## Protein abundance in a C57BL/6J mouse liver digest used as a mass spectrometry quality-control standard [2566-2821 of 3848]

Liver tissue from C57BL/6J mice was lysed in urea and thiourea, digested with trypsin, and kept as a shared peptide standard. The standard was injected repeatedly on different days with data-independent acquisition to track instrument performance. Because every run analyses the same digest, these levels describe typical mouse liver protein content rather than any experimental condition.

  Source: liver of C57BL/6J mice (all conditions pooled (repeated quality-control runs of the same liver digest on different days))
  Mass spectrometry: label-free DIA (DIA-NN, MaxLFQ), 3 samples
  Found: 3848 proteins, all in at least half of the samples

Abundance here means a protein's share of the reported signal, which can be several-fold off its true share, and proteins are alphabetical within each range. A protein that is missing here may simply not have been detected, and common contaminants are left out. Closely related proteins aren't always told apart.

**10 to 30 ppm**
  Abcb8, Mitochondrial potassium channel ATP-binding subunit [Q9CXJ4]
  Abi2, Abl interactor 2 [P62484]
  Acox3, Peroxisomal acyl-coenzyme A oxidase 3 [Q9EPL9]
  Acp2, Lysosomal acid phosphatase [P24638]
  Adprs, ADP-ribosylhydrolase ARH3 [Q8CG72]
  Afg3l1, Mitochondrial inner membrane m-AAA protease component AFG3L1 [Q920A7]
  Agt, Angiotensinogen [P11859]
  Aif1, Allograft inflammatory factor 1 [O70200]
  Akt2, RAC-beta serine/threonine-protein kinase [Q60823]
  Alas1, 5-aminolevulinate synthase, non-specific, mitochondrial [Q8VC19]
  Alg2, Alpha-1,3/1,6-mannosyltransferase ALG2 [Q9DBE8]
  Amdhd2, N-acetylglucosamine-6-phosphate deacetylase [Q8JZV7]
  Ank3, Ankyrin-3 [G5E8K5]
  Apoa5, Apolipoprotein A-V [Q8C7G5]
  Araf, Serine/threonine-protein kinase A-Raf [P04627]
  Arvcf, Splicing regulator ARVCF [P98203]
  Aspscr1, Tether containing UBX domain for GLUT4 [Q8VBT9]
  Atg4b, Cysteine protease ATG4B [Q8BGE6]
  Atg5, Autophagy protein 5 [Q99J83]
  Bet1, BET1 homolog [O35623]
  Braf, Serine/threonine-protein kinase B-raf [P28028]
  Cab39, Calcium-binding protein 39 [Q06138]
  Cad, Multifunctional protein CAD [B2RQC6]
  Capn1, Calpain-1 catalytic subunit [O35350]
  Cars2, Probable cysteine--tRNA ligase, mitochondrial [Q8BYM8]
  Cavin1, Caveolae-associated protein 1 [O54724]
  Ccar1, Cell division cycle and apoptosis regulator protein 1 [Q8CH18]
  Ccdc51, Mitochondrial potassium channel [Q3URS9]
  Ccdc93, Coiled-coil domain-containing protein 93 [Q7TQK5]
  Cdk9, Cyclin-dependent kinase 9 [Q99J95]
  Cfdp1, Craniofacial development protein 1 [O88271]
  Chac2, Putative glutathione-specific gamma-glutamylcyclotransferase 2 [Q9CQG1]
  Chmp3, Charged multivesicular body protein 3 [Q9CQ10]
  Chmp6, Charged multivesicular body protein 6 [P0C0A3]
  Ciapin1, Anamorsin [Q8WTY4]
  Clcc1, Chloride channel CLIC-like protein 1 [Q99LI2]
  Clec2d, C-type lectin domain family 2 member D [Q91V08]
  Clec4g, C-type lectin domain family 4 member G [Q8BNX1]
  Cnot1, CCR4-NOT transcription complex subunit 1 [Q6ZQ08]
  Commd9, COMM domain-containing protein 9 [Q8K2Q0]
  Cpsf3, Cleavage and polyadenylation specificity factor subunit 3 [Q9QXK7]
  Cryzl1, Quinone oxidoreductase-like protein 1 [Q921W4]
  Ctbp1, C-terminal-binding protein 1 [O88712]
  Cul4a, Cullin-4A [Q3TCH7]
  Cul4b, Cullin-4B [A2A432]
  Cul5, Cullin-5 [Q9D5V5]
  Cyrib, CYFIP-related Rac1 interactor B [Q921M7]
  Ddx42, ATP-dependent RNA helicase DDX42 [Q810A7]
  Dis3, Exosome complex exonuclease RRP44 [Q9CSH3]
  Dnajb4, DnaJ homolog subfamily B member 4 [Q9D832]
  Dpy19l1, Protein C-mannosyl-transferase DPY19L1 [A6X919]
  Dync1i2, Cytoplasmic dynein 1 intermediate chain 2 [O88487]
  Ears2, Nondiscriminating glutamyl-tRNA synthetase EARS2, mitochondrial [Q9CXJ1]
  Ecm1, Extracellular matrix protein 1 [Q61508]
  Eif2b2, Translation initiation factor eIF2B subunit beta [Q99LD9]
  Emd, Emerin [O08579]
  Epb41l5, Band 4.1-like protein 5 [Q8BGS1]
  Eps15l1, Epidermal growth factor receptor substrate 15-like 1 [Q60902]
  Erc1, ELKS/Rab6-interacting/CAST family member 1 [Q99MI1]
  Erh, Enhancer of rudimentary homolog [P84089]
  Ermp1, Endoplasmic reticulum metallopeptidase 1 [Q3UVK0]
  Ero1a, ERO1-like protein alpha [Q8R180]
  Ero1b, ERO1-like protein beta [Q8R2E9]
  Esrp2, Epithelial splicing regulatory protein 2 [Q8K0G8]
  Exosc8, Exosome complex component RRP43 [Q9D753]
  Fads6, Fatty acid desaturase 6 [Q80UG1]
  Fam114a1, Protein Noxp20 [Q9D281]
  Fam114a2, Protein FAM114A2 [Q8VE88]
  Fam83h, Protein FAM83H [Q148V8]
  Farp1, FERM, ARHGEF and pleckstrin domain-containing protein 1 [F8VPU2]
  Fbln5, Fibulin-5 [Q9WVH9]
  Gatd1, Glutamine amidotransferase-like class 1 domain-containing protein 1 [Q8BFQ8]
  Gatm, Glycine amidinotransferase, mitochondrial [Q9D964]
  Glg1, Golgi apparatus protein 1 [Q61543]
  Glyr1, Cytokine-like nuclear factor N-PAC [Q922P9]
  Golga2, Golgin subfamily A member 2 [Q921M4]
  Gopc, Golgi-associated PDZ and coiled-coil motif-containing protein [Q8BH60]
  Gpaa1, GPI-anchor transamidase component GPAA1 [Q9WTK3]
  Gtf2i, General transcription factor II-I [Q9ESZ8]
  Hamp, Hepcidin [Q9EQ21]
  Helz2, 3'-5' exoribonuclease HELZ2 [E9QAM5]
  Hip1r, Huntingtin-interacting protein 1-related protein [Q9JKY5]
  Hmbs, Porphobilinogen deaminase [P22907]
  Hras, GTPase HRas [Q61411]
  Hs1bp3, HCLS1-binding protein 3 [Q3TC93]
  Ifih1, Interferon-induced helicase C domain-containing protein 1 [Q8R5F7]
  Iqgap1, Ras GTPase-activating-like protein IQGAP1 [Q9JKF1]
  Iscu, Iron-sulfur cluster assembly enzyme ISCU [Q9D7P6]
  Itm2b, Integral membrane protein 2B [O89051]
  Klc4, Kinesin light chain 4 [Q9DBS5]
  Kpna1, Importin subunit alpha-5 [Q60960]
  Kpna2, Importin subunit alpha-1 [P52293]
  Lamb2, Laminin subunit beta-2 [Q61292]
  Lgals3, Galectin-3 [P16110]
  Lmf2, Lipase maturation factor 2 [Q8C3X8]
  Lrba, Lipopolysaccharide-responsive and beige-like anchor protein [Q9ESE1]
  Lrrfip2, Leucine-rich repeat flightless-interacting protein 2 [Q91WK0]
  Macf1, Microtubule-actin cross-linking factor 1, isoforms 1/2/3/4 [Q9QXZ0]
  Man2c1, Alpha-mannosidase 2C1 [Q91W89]
  Mapk14, Mitogen-activated protein kinase 14 [P47811]
  Mapk3, Mitogen-activated protein kinase 3 [Q63844]
  Mapre3, Microtubule-associated protein RP/EB family member 3 [Q6PER3]
  Mcrip2, MAPK regulated corepressor interacting protein 2 [Q9CQB2]
  Miga2, Mitoguardin 2 [Q8BK03]
  Mob1b/Mob1a, MOB kinase activator 1B [Q8BPB0]
  Mrpl10, Large ribosomal subunit protein uL10m [Q3TBW2]
  Mrpl13, Large ribosomal subunit protein uL13m [Q9D1P0]
  Mrpl14, Large ribosomal subunit protein uL14m [Q9D1I6]
  Mrpl38, Large ribosomal subunit protein mL38 [Q8K2M0]
  Mrpl40, Large ribosomal subunit protein mL40 [Q9Z2Q5]
  Mrpl41, Large ribosomal subunit protein mL41 [Q9CQN7]
  Mrpl43, Large ribosomal subunit protein mL43 [Q99N89]
  Mrpl44, Large ribosomal subunit protein mL44 [Q9CY73]
  Mrpl46, Large ribosomal subunit protein mL46 [Q9EQI8]
  Mrpl50, Large ribosomal subunit protein mL50 [Q8VDT9]
  Mrps31, Small ribosomal subunit protein mS31 [Q61733]
  Mrps7, Small ribosomal subunit protein uS7m [Q80X85]
  Mrps9, Small ribosomal subunit protein uS9m [Q9D7N3]
  Mrto4, mRNA turnover protein 4 homolog [Q9D0I8]
  Mtch1, Mitochondrial carrier homolog 1 [Q791T5]
  Mtfr1l, Mitochondrial fission regulator 1-like [Q9CWE0]
  Mtus1, Microtubule-associated tumor suppressor 1 homolog [Q5HZI1]
  Myef2, Myelin expression factor 2 [Q8C854]
  Myh14, Myosin-14 [Q6URW6]
  Myo1e, Unconventional myosin-Ie [E9Q634]
  Naa10, N-alpha-acetyltransferase 10 [Q9QY36]
  Nadsyn1, Glutamine-dependent NAD(+) synthetase [Q711T7]
  Nae1, NEDD8-activating enzyme E1 regulatory subunit [Q8VBW6]
  Ncald, Neurocalcin-delta [Q91X97]
  Nfyc, Nuclear transcription factor Y subunit gamma [P70353]
  Nherf2, Na(+)/H(+) exchange regulatory cofactor NHE-RF2 [Q9JHL1]
  Nhlrc3, NHL repeat-containing protein 3 [Q8CCH2]
  Nid2, Nidogen-2 [O88322]
  Nif3l1, NIF3-like protein 1 [Q9EQ80]
  Nlrx1, NLR family member X1 [Q3TL44]
  Nt5e, 5'-nucleotidase [Q61503]
  Nubpl, Iron-sulfur cluster transfer protein NUBPL [Q9CWD8]
  Nudcd2, NudC domain-containing protein 2 [Q9CQ48]
  Nudt14, Uridine diphosphate glucose pyrophosphatase NUDT14 [Q9D142]
  Nudt4, Diphosphoinositol polyphosphate phosphohydrolase 2 [Q8R2U6]
  Nup54, Nuclear pore complex protein Nup54 [Q8BTS4]
  Nup98, Nuclear pore complex protein Nup98-Nup96 [Q6PFD9]
  Osbpl9, Oxysterol-binding protein-related protein 9 [A2A8Z1]
  Palld, Palladin [Q9ET54]
  Palmd, Palmdelphin [Q9JHU2]
  Pam16, Mitochondrial import inner membrane translocase subunit TIM16 [Q9CQV1]
  Parl, Presenilin-associated rhomboid-like protein, mitochondrial [Q5XJY4]
  Parp12, Protein mono-ADP-ribosyltransferase PARP12 [Q8BZ20]
  Pbdc1, Protein PBDC1 [Q9D0B6]
  Pde12, 2',5'-phosphodiesterase 12 [Q3TIU4]
  Pes1, Pescadillo homolog [Q9EQ61]
  Pex26, Peroxisome assembly protein 26 [Q8BGI5]
  Pex7, Peroxisomal targeting signal 2 receptor [P97865]
  Pgghg, Protein-glucosylgalactosylhydroxylysine glucosidase [Q8BP56]
  Phka2, Phosphorylase b kinase regulatory subunit alpha, liver isoform [Q8BWJ3]
  Pi4k2a, Phosphatidylinositol 4-kinase type 2-alpha [Q2TBE6]
  Pin1, Peptidyl-prolyl cis-trans isomerase NIMA-interacting 1 [Q9QUR7]
  Pin4, Peptidyl-prolyl cis-trans isomerase NIMA-interacting 4 [Q9CWW6]
  Pisd, Phosphatidylserine decarboxylase proenzyme, mitochondrial [Q8BSF4]
  Ppil1, Peptidyl-prolyl cis-trans isomerase-like 1 [Q9D0W5]
  Ppp1r3b, Protein phosphatase 1 regulatory subunit 3B [Q8C767]
  Ppp5c, Serine/threonine-protein phosphatase 5 [Q60676]
  Ppp6r3, Serine/threonine-protein phosphatase 6 regulatory subunit 3 [Q922D4]
  Prpf4, U4/U6 small nuclear ribonucleoprotein Prp4 [Q9DAW6]
  Psip1, PC4 and SFRS1-interacting protein [Q99JF8]
  Ptgs1, Prostaglandin G/H synthase 1 [P22437]
  Ptp4a1, Protein tyrosine phosphatase type IVA 1 [Q63739]
  Ptpn1, Tyrosine-protein phosphatase non-receptor type 1 [P35821]
  Ptpn11, Tyrosine-protein phosphatase non-receptor type 11 [P35235]
  Ptpn23, Tyrosine-protein phosphatase non-receptor type 23 [Q6PB44]
  Ptprf, Receptor-type tyrosine-protein phosphatase F [A2A8L5]
  Qki, KH domain-containing RNA-binding protein QKI [Q9QYS9]
  Rab22a, Ras-related protein Rab-22A [P35285]
  Rab4a, Ras-related protein Rab-4A [P56371]
  Rad23a, UV excision repair protein RAD23 homolog A [P54726]
  Rai14, Ankycorbin [Q9EP71]
  Rbm12, RNA-binding protein 12 [Q8R4X3]
  Rbm15, RNA-binding protein 15 [Q0VBL3]
  Rbpms, RNA-binding protein with multiple splicing [Q9WVB0]
  Rcc2, Protein RCC2 [Q8BK67]
  Reep3, Receptor expression-enhancing protein 3 [Q99KK1]
  Rela, Transcription factor p65 [Q04207]
  Riox2, Ribosomal oxygenase 2 [Q8CD15]
  Ripk1, Receptor-interacting serine/threonine-protein kinase 1 [Q60855]
  Rmnd1, Required for meiotic nuclear division protein 1 homolog [Q8CI78]
  Rraga, Ras-related GTP-binding protein A [Q80X95]
  Rufy1, RUN and FYVE domain-containing protein 1 [Q8BIJ7]
  Rwdd1, RWD domain-containing protein 1 [Q9CQK7]
  Sarnp, SAP domain-containing ribonucleoprotein [Q9D1J3]
  Scyl2, SCY1-like protein 2 [Q8CFE4]
  Selenof, Selenoprotein F [Q9ERR7]
  Septin10, Septin-10 [Q8C650]
  Serpinb1a, Leukocyte elastase inhibitor A [Q9D154]
  Setd3, Actin-histidine N-methyltransferase [Q91WC0]
  Sf3b5, Splicing factor 3B subunit 5 [Q923D4]
  Shtn1, Shootin-1 [Q8K2Q9]
  Sil1, Nucleotide exchange factor SIL1 [Q9EPK6]
  Slc16a10, Monocarboxylate transporter 10 [Q3U9N9]
  Slc25a51, Mitochondrial nicotinamide adenine dinucleotide transporter SLC25A51 [Q5HZI9]
  Slc27a4, Long-chain fatty acid transport protein 4 [Q91VE0]
  Slc3a2, Amino acid transporter heavy chain SLC3A2 [P10852]
  Slc4a1, Band 3 anion transport protein [P04919]
  Slc4a4, Electrogenic sodium bicarbonate cotransporter 1 [O88343]
  Slc7a2, Cationic amino acid transporter 2 [P18581]
  Smarca4, SWI/SNF-related matrix-associated actin-dependent regulator of chromatin subfamily A member 4 [Q3TKT4]
  Smarca5, SWI/SNF-related matrix-associated actin-dependent regulator of chromatin subfamily A member 5 [Q91ZW3]
  Smc3, Structural maintenance of chromosomes protein 3 [Q9CW03]
  Snrpb2, U2 small nuclear ribonucleoprotein B'' [Q9CQI7]
  Sntb2, Beta-2-syntrophin [Q61235]
  Snw1, SNW domain-containing protein 1 [Q9CSN1]
  Snx4, Sorting nexin-4 [Q91YJ2]
  Son, Protein SON [Q9QX47]
  Srrm1, Serine/arginine repetitive matrix protein 1 [Q52KI8]
  Ssrp1, FACT complex subunit SSRP1 [Q08943]
  Stx5, Syntaxin-5 [Q8K1E0]
  Stx8, Syntaxin-8 [O88983]
  Stxbp2, Syntaxin-binding protein 2 [Q64324]
  Sugt1, Protein SGT1 homolog [Q9CX34]
  Supt5h, Transcription elongation factor SPT5 [O55201]
  Supv3l1, ATP-dependent RNA helicase SUPV3L1, mitochondrial [Q80YD1]
  Syap1, Synapse-associated protein 1 [Q9D5V6]
  Tap1, Antigen peptide transporter 1 [P21958]
  Tbrg4, FAST kinase domain-containing protein 4 [Q91YM4]
  Thyn1, Thymocyte nuclear protein 1 [Q91YJ3]
  Timm10b, Mitochondrial import inner membrane translocase subunit Tim10 B [Q9WV96]
  Timm29, Mitochondrial import inner membrane translocase subunit Tim29 [Q8BGX2]
  Tm9sf3, Transmembrane 9 superfamily member 3 [Q9ET30]
  Tmcc2, Transmembrane and coiled-coil domains protein 2 [Q80W04]
  Tmem120a, Transmembrane protein 120A [Q8C1E7]
  Tmem254, Transmembrane protein 254 [P0DN89]
  Tmlhe, Trimethyllysine dioxygenase, mitochondrial [Q91ZE0]
  Tmx4, Thioredoxin-related transmembrane protein 4 [Q8C0L0]
  Tpk1, Thiamine pyrophosphokinase 1 [Q9R0M5]
  Tradd, Tumor necrosis factor receptor type 1-associated DEATH domain protein [Q3U0V2]
  Trappc1, Trafficking protein particle complex subunit 1 [Q5NCF2]
  Ttc39c, Tetratricopeptide repeat protein 39C [Q8VE09]
  Ttll12, Tubulin--tyrosine ligase-like protein 12 [Q3UDE2]
  Twf2, Twinfilin-2 [Q9Z0P5]
  Txndc15, Thioredoxin domain-containing protein 15 [Q6P6J9]
  Uba3, NEDD8-activating enzyme E1 catalytic subunit [Q8C878]
  Ube2g2, Ubiquitin-conjugating enzyme E2 G2 [P60605]
  Ube2r2, Ubiquitin-conjugating enzyme E2 R2 [Q6ZWZ2]
  Ube2z, Ubiquitin-conjugating enzyme E2 Z [Q3UE37]
  Ube3a, Ubiquitin-protein ligase E3A [O08759]
  Ubr2, E3 ubiquitin-protein ligase UBR2 [Q6WKZ8]
  Uck1, Uridine-cytidine kinase 1 [P52623]
  Usp39, Ubiquitin carboxyl-terminal hydrolase 39 [Q3TIX9]
  Usp47, Ubiquitin carboxyl-terminal hydrolase 47 [Q8BY87]
  Usp7, Ubiquitin carboxyl-terminal hydrolase 7 [Q6A4J8]
  Vamp2, Vesicle-associated membrane protein 2 [P63044]
  Vcpip1, Deubiquitinating protein VCPIP1 [Q8CDG3]
  Wdr13, WD repeat-containing protein 13 [Q91V09]
  Wdr82, WD repeat-containing protein 82 [Q8BFQ4]
  Zbtb20, Zinc finger and BTB domain-containing protein 20 [Q8K0L9]
  Zc3h11a, Zinc finger CCCH domain-containing protein 11A [Q6NZF1]
  Zyx, Zyxin [Q62523]